Homo sapiens SH2B2 (SH2B adapter protein 2)

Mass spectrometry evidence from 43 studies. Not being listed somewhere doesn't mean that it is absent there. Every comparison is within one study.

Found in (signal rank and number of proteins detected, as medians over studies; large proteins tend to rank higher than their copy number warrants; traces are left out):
- blastocyst [no. 1900 of 5800 (1 study)]
- bone marrow plasma cells [no. 1500 of 2800 (1 study)]
- lymphoma cell lines [no. 3200 of 9100 (1 study)]
- Ramos cells [no. 2700 of 5500 (4 studies, 2500 to 4600)]
- AMO-1 cells [no. 2700 of 5300 (1 study)]
- iPSC-derived macrophages [no. 3700 of 9100 (1 study)]
- cultured cancer cells [no. 3600 of 8300 (1 study)]
- MM.1S cells [no. 3500 of 6900 (4 studies, 3300 to 3800)]
- THP-1 cells [no. 3000 of 4400 (3 studies, 2900 to 3500)]
- NB1 cells [no. 3900 of 6700 (1 study)]
- THP-1 macrophages [no. 3800 of 5900 (2 studies, 3300 to 4300)]
- RC-K8 cells [no. 4500 of 7800 (1 study)]
- THP-1 macrophages (Homo sapiens with Vaccinia virus) [no. 4400 of 7200 (1 study)]
- NCI-H929 cells [no. 5000 of 8500 (1 study)]
- iPSC-derived dopaminergic neurons [no. 5100 of 8800 (1 study)]
- Huh7 cells [no. 5800 of 11000 (1 study)]
- HCT116 cells [no. 5800 of 11000 (1 study)]
- medulloblastoma [no. 5400 of 8200 (1 study)]
- OCI-Ly1 cells [no. 5300 of 7900 (1 study)]
- medulloblastoma tumor [no. 5500 of 8300 (1 study)]
- OPM-2 cells [no. 5600 of 8100 (1 study)]
- LP-1 cells [no. 5600 of 8100 (1 study)]
- JJN-3 cells [no. 5800 of 8400 (1 study)]

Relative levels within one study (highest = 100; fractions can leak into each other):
- HCC1187 cells 100, HCC1569 cells 42, SK-BR-3 cells 39, BT-549 cells 37, down to LCC2 cells 32
- COG-LL-356h cells 100, CCRF-SB cells 100, MN-60 cells 81, TANOUE cells 54, down to DND-41 cells 16

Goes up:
- 10-week cortical organoids differentiated from human induced pluripotent stem cells vs human induced pluripotent stem cells (UCLiOO017-A-1 line); cortical organoids (IDMA medium) vs undifferentiated iPSCs: quantified only in IDMA organoid (n=3)
- H9 human embryonic stem cells differentiating into induced neurons by NGN2 induction; day 2 vs day 0 of neuronal differentiation: 1.5x (n=2)
- H9 human embryonic stem cells differentiating into induced neurons by NGN2 induction; day 4 vs day 0 of neuronal differentiation: 1.5x (n=2)
- H9 human embryonic stem cells differentiating into induced neurons by NGN2 induction; day 6 vs day 0 of neuronal differentiation: 1.4x (n=2)
- H9 human embryonic stem cells differentiating into induced neurons by NGN2 induction; day 8 vs day 0 of neuronal differentiation: 2.2x (n=2); this study has 2 more such comparisons
- human KOLF2.1J iPSCs differentiated into neurons in culture; day 10 of neuronal differentiation vs undifferentiated iPSCs: 3.2x (n=5)
- human KOLF2.1J iPSCs differentiated into neurons in culture; day 14 of neuronal differentiation vs undifferentiated iPSCs: 2.6x (n=5)
- human KOLF2.1J iPSCs differentiated into neurons in culture; day 21 of neuronal differentiation vs undifferentiated iPSCs: 2.4x (n=5)
- human KOLF2.1J iPSCs differentiated into neurons in culture; day 28 of neuronal differentiation vs undifferentiated iPSCs: 3.4x (n=5)
- immortalized human KM155C25 skeletal muscle satellite cells; differentiation day 1 (24 h) vs proliferating myoblasts (day -1): 1.3x (n=3)
- immortalized human KM155C25 skeletal muscle satellite cells; differentiation day 2 (48 h) vs proliferating myoblasts (day -1): 1.5x (n=3)
- immortalized human KM155C25 skeletal muscle satellite cells; differentiation day 3 (72 h) vs proliferating myoblasts (day -1): 1.7x (n=3)
- immortalized human KM155C25 skeletal muscle satellite cells; differentiation day 4 (96 h) vs proliferating myoblasts (day -1): 1.7x (n=3)
- primary human myotubes differentiated in culture from skeletal muscle myoblasts in serum-free medium; IGF1 supplementation vs none, day 3 of differentiation: 2.5x (n=4)
- primary human myotubes differentiated in culture from skeletal muscle myoblasts in serum-free medium; IGF1 supplementation vs none, day 5 of differentiation: 2.5x (n=4)
- primary human myotubes differentiated in culture from skeletal muscle myoblasts in serum-free medium; IGF1 supplementation vs none, day 7 of differentiation: 2.1x (n=4)
- human NCI-H1944 lung adenocarcinoma cells; IFN-γ (24 h) vs no IFN-γ, both with negative control siRNA: 1.4x (n=3)
- human SW1222 colorectal cancer cells; hypoxia vs normoxia, both at pH 7.4: quantified only in hypoxia pH 7.4 (n=3)

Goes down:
- primary B cells isolated from human peripheral blood and cultured; EBV infection (2 days) vs uninfected: 1.4x (n=3)
- human HEK293T cells; miR-34a vs negative control siRNA: 1.3x (n=5)
- human MM.1S multiple myeloma cells; E14 (1 µM, 18 h) vs DMSO: 1.7x (n=4)
- human OCI-Ly8 diffuse large B cell lymphoma cells; EZH2 inhibitor vs DMSO: 1.5x (n=4)

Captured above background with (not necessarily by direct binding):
- streptavidin pull-downs from human HEK293T (Flp-In T-REx 293) cells with tetracycline-induced expression of the biotin ligase BirA*, grown with biotin; PSMA4-BirA* pull-down vs BirA* alone: 4x (n=4)
- streptavidin pull-downs from human HEK293T (Flp-In T-REx 293) cells with tetracycline-induced expression of the biotin ligase BirA*, grown with biotin; PSMC2-BirA* pull-down vs BirA* alone: 8x (n=4)
- streptavidin pull-downs of APEX2-labelled proteins from human HEK293T cells expressing APEX2 fusion constructs; wild-type ZFP36L1-APEX2 pull-down vs GFP-APEX2 control: 2.6x (n=3)

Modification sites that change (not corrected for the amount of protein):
- S141 phosphorylation (O14492): human BT-474 cells; 10% serum (10 min) vs untreated: 2.3x lower (n=4)
- S141 phosphorylation (O14492): human HaCaT cells; 10% serum (10 min) vs untreated: 3x lower (n=4)
- S141 phosphorylation (O14492): human ML-1 cells; 10% serum (10 min) vs untreated: 2.8x lower (n=4)
- S157 phosphorylation (O14492): human DLD-1 cells; 10% serum (10 min) vs untreated: 8.4x higher (n=4)
- S157 phosphorylation (O14492): human MM.1S multiple myeloma cells; 18 nM carfilzomib (24 h) vs DMSO: 4.6x higher (n=3)
- S332 phosphorylation (O14492): human ML-1 cells; 10% serum (10 min) vs untreated: 74x lower (n=4)
- Y112 phosphorylation (O14492): human BL-2 Burkitt lymphoma cells; 30 min anti-IgM stimulation vs unstimulated, both with DMSO solvent: 2.3x higher (n=2)